== PODN – Podocan in Canis lupus ==

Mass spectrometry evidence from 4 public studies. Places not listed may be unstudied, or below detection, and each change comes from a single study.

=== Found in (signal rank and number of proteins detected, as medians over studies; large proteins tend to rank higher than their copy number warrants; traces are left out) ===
mammary tumor	#790 of 2000 (1 study)

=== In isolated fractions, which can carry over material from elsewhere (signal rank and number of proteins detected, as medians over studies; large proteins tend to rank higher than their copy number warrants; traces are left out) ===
MDCK cells, extracellular vesicles	#58 of 780 (1 study)
adipose-derived mesenchymal stem cells, culture medium	#110 of 770 (1 study)

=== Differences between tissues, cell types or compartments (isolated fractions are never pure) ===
pooled cerebrospinal fluid from dogs | SEC fraction 3 vs SEC fraction 4 | 3.7-fold lower (n=3)